## Cdk1 Cyclin-dependent kinase 1, Rattus norvegicus [P39951]

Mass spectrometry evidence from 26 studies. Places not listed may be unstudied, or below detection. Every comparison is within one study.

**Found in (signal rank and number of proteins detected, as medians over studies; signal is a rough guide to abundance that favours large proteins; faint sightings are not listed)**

heart primordium [rank 330 of 7200 (1 study)]
INS-1E cells [rank 350 of 6300 (2 studies, 77 to 620)]
primitive heart tube [rank 450 of 7100 (1 study)]
astrocytes [rank 380 of 3700 (1 study)]
INS-1 832/13 cells [rank 410 of 3200 (1 study)]
INS-1 cells [rank 700 of 5000 (1 study)]
C6 cells [rank 400 of 1300 (1 study)]
skeletal muscle [rank 1000 of 3400 (1 study)]
PC12 cells [rank 1100 of 3600 (3 studies, 870 to 1700)]
RCS cells [rank 1100 of 3400 (1 study)]
spermatocytes [rank 1300 of 4300 (1 study)]
ovary [rank 1000 of 2400 (1 study)]
thymus [rank 1700 of 3800 (1 study)]
testis [rank 2200 of 5600 (1 study)]
cultured neuronal cells [rank 2400 of 6300 (1 study)]
kidney [rank 2200 of 5100 (1 study)]
cardiomyocytes [rank 2200 of 4200 (2 studies, 2000 to 2400)]
lung [rank 4300 of 7600 (2 studies, 2000 to 6700)]
NR8383 cells [rank 3900 of 6000 (1 study)]
bone marrow mesenchymal stromal cells [rank 4300 of 7300 (1 study)]

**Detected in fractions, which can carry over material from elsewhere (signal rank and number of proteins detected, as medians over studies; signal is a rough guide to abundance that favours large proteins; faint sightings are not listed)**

INS-1E cells, cytoplasm [rank 46 of 6800 (1 study)]
INS-1E cells, membranes [rank 390 of 9300 (1 study)]
INS-1E cells, nucleus [rank 660 of 9300 (1 study)]

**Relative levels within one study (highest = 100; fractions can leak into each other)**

skeletal muscle 100, lung 41, kidney 38, testis 37
fractions of INS-1E cells: cytoplasm 100, whole 31, membranes 9, nucleus 8

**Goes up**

colonic epithelial cells isolated from male Wistar Munich rats | bile acid diet (1% w/w, 10 days) vs control diet | 1.4× (n=5)
lung tissue of rats | 24 h after oleic acid vs before treatment | 1.7× (n=3)
neonatal rat ventricular myocytes in culture | Tbx18 transduction vs GFP transduction | 1.9× (n=5)

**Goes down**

rat INS-1E insulinoma cells | thapsigargin 200 nM (16 h) vs untreated | 1.5× (n=2)
rat INS-1E insulinoma cells | thapsigargin 200 nM (24 h) vs untreated | 1.8× (n=2)
rat INS-1E insulinoma cells | palmitate 0.4 mM (24 h) vs untreated | 1.7× (n=2)
membrane-enriched fraction of rat L6 myoblast cell line differentiated into myotubes | 3 days of differentiation vs undifferentiated myoblasts | 1.5× (n=3)
rat alveolar macrophage NR8383 cells | iE-DAP (24 h) vs untreated | 1.6× (n=4)

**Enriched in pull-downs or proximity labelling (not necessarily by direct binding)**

anti-HA pull-downs from rat INS-1E cells | Tent5a wild-type pull-down vs uninduced control pull-down | quantified only in Tent5a WT (n=4)
anti-HA pull-downs from rat INS-1E cells | catalytically inactive Tent5a M1 pull-down vs uninduced control pull-down | quantified only in Tent5a M1 (n=4)

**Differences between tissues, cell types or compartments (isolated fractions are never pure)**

Rattus norvegicus INS-1E cells | cytoplasm vs total lysate | 2.4× higher (n=3)
Rattus norvegicus INS-1E cells | membrane fraction vs total lysate | 4.2× lower (n=3)
Rattus norvegicus INS-1E cells | nucleus vs total lysate | 4.1× lower (n=3)
Rattus norvegicus | leg muscle vs kidney | 2.4× higher (n=4)